**HSP90-6, Heat shock protein 90-6, mitochondrial in Arabidopsis thaliana**

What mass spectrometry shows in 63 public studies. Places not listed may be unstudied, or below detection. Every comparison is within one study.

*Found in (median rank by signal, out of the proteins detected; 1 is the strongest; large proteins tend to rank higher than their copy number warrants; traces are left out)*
- cell suspension culture	#170 of 4800 (1 study)
- mature pollen	#200 of 3700 (1 study)
- cultured cells	#390 of 3500 (3 studies, 190 to 520)
- whole plant	#770 of 4600 (5 studies, 560 to 2800)
- seedling	#800 of 3800 (19 studies, middle half 320 to 1100)
- root	#980 of 5700 (6 studies, 430 to 1500)
- seedling (Arabidopsis thaliana with Actinacidiphila cocklensis)	#670 of 2400 (1 study)
- seed	#970 of 4600 (2 studies, 730 to 1200)
- seedling (Arabidopsis thaliana with Actinacidiphila bryophytorum)	#710 of 2400 (1 study)
- embryo	#650 of 1900 (1 study)
- leaf epidermis (Arabidopsis thaliana with Fusarium graminearum)	#1000 of 3600 (1 study)
- shoot	#1200 of 4400 (5 studies, 690 to 1600)
- rosette	#1100 of 3800 (3 studies, 640 to 1700)
- leaf epidermis	#1100 of 3700 (1 study)
- leaf	#1100 of 2800 (11 studies, middle half 1100 to 1600)

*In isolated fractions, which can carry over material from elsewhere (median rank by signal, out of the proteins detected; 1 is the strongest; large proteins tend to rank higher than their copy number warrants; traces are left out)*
- cell suspension culture, soluble fraction	#340 of 6000 (1 study)
- leaf, membranes	#410 of 1500 (1 study)
- inflorescence, nuclei-enriched extract	#820 of 3200 (1 study)

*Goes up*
- combined high light and chilling stress (72 h) vs control conditions, in Col-0, in rosette leaves of Arabidopsis thaliana Col-0 plants: 1.5-fold (n=3)
- ciaf1-1 mutant vs wild type Col-0, in leaves of mature rosette of Arabidopsis thaliana: 1.4-fold (n=2)
- pNHP1 line vs wild type, in leaves of 28-day-old Arabidopsis thaliana plants: 3.3-fold (n=3)
- pNHP2 line vs wild type, in leaves of 28-day-old Arabidopsis thaliana plants: 3.3-fold (n=3)
- 26 h vs 6 h after imbibition, in seeds of Arabidopsis thaliana Col-0: 2.5-fold (n=3)
- imbibed (48 h) vs after-ripened seeds, monosomal fraction, in seeds of Arabidopsis thaliana accession Col-0: 3.2-fold (n=3)
- gun1-101 clpc1 double mutant (20 days) vs wild type (11 days), in seedlings of Arabidopsis thaliana Col-0: 1.6-fold (n=3)

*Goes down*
- 72 h vs 48 h after imbibition, in seeds of Arabidopsis thaliana Col-0: 1.8-fold (n=3)

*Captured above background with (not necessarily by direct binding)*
- YFP-PAD4 pull-down vs YFP alone, in GFP-trap pull-downs from rosette leaves of Arabidopsis thaliana 6 h after Pf0-1 avrRps4 infiltration: 3-fold (n=4)
- SAG101-YFP pull-down vs YFP alone, in GFP-trap pull-downs from rosette leaves of Arabidopsis thaliana 6 h after Pf0-1 avrRps4 infiltration: 3.7-fold (n=4)
- mtIF3-HA pull-down vs wild-type control pull-down, in anti-HA pull-downs from mitochondria purified from Arabidopsis thaliana: 5.3-fold (n=2)
- GFP-AGO1 pull-down vs Col-0 (no GFP) control pull-down, both after 1 h at 37°C, in anti-GFP pull-downs from Arabidopsis thaliana seedlings: 11-fold (n=4)
- SWP73A-YFP pull-down vs YFP-only control, in anti-GFP pull-downs from three-week-old Arabidopsis thaliana plants: 2.2-fold (n=6)
- SWP73B-YFP pull-down vs YFP-only control, in anti-GFP pull-downs from three-week-old Arabidopsis thaliana plants: 2.8-fold (n=6)
- Turbo-FMT pull-down vs Turbo-YFP pull-down, in streptavidin pull-downs of biotinylated proteins from Arabidopsis thaliana seedlings: 6.8-fold (n=3)